Title: Mouse embryonic tail tendon at E13.5 compared with E12.5

Tail tendon bundles were laser-microdissected from C57BL/6 mouse embryos at embryonic days 12.5 and 13.5. The later stage comes just before the rapid appearance of ordered collagen fibril bundles between tendon cells. The study proposed that collagen accumulates in the intercellular space in soluble form before it assembles into fibrils.

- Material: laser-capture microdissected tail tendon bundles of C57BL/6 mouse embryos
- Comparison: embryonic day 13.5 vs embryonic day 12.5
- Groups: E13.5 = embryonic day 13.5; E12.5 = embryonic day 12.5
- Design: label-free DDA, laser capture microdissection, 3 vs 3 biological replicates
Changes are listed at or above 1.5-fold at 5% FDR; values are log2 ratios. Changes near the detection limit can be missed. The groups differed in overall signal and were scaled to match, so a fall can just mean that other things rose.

Of 2220 proteins compared, 7 were higher and none lower in “E13.5” than in “E12.5”.

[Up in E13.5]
gene	description	log2_ratio	same_direction_in
Col14a1	Collagen alpha-1(XIV) chain	+4.1	3/3
Akap12	A-kinase anchor protein 12	+3.4	3/3
Crtap	Cartilage-associated protein	+2.9	3/3
Anxa5	Annexin A5	+2.0	3/3
Anxa6	Annexin A6	+1.8	3/3
Rrbp1	Ribosome-binding protein 1	+1.5	3/3
Igf2r	Cation-independent mannose-6-phosphate receptor	+1.3	3/3

Collagen XIV, a FACIT collagen that associates with the surface of fibrils, shows the largest increase. CRTAP, part of the collagen prolyl 3-hydroxylation complex, and the mannose-6-phosphate receptor, which sorts lysosomal enzymes, also rise, as do the membrane-binding annexins A5 and A6.